**TPR (Translocated promoter region, nuclear basket protein), Chlorocebus sabaeus**

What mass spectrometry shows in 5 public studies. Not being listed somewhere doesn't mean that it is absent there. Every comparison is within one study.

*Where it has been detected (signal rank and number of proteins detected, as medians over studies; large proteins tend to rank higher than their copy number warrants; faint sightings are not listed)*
• Vero E6 cells (Chlorocebus sabaeus with Severe acute respiratory syndrome coronavirus 2): no. 290 of 4300 (4 studies, 52 to 540)
• Vero E6 cells: no. 360 of 5100 (2 studies, 100 to 630)
• COS-7 cells: no. 1700 of 7900 (1 study)